CIAPIN1 – Anamorsin in Chlorocebus sabaeus

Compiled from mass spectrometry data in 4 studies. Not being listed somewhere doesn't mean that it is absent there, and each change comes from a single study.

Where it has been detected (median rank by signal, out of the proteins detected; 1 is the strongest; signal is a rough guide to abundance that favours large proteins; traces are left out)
- Vero E6 cells	#1700 of 5100 (2 studies, 1500 to 2000)
- COS-7 cells	#2200 of 7900 (1 study)
- Vero E6 cells (Chlorocebus sabaeus with Severe acute respiratory syndrome coronavirus 2)	#1800 of 5300 (2 studies, 1500 to 2100)